== Inositol-1-monophosphatase (CIDEA) in Sus scrofa ==

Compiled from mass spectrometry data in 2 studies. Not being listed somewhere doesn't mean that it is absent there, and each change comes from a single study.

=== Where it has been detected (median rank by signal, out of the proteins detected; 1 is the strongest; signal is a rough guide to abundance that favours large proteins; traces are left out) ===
- stomach pylorus [rank 2000 of 3000 (1 study)]
- duodenum [rank 2200 of 3500 (1 study)]
- distal colon [rank 2200 of 3200 (1 study)]
- cecum [rank 2300 of 3500 (1 study)]
- proximal colon [rank 2300 of 3500 (1 study)]
- pancreatic ductal organoids [rank 3900 of 8300 (1 study)]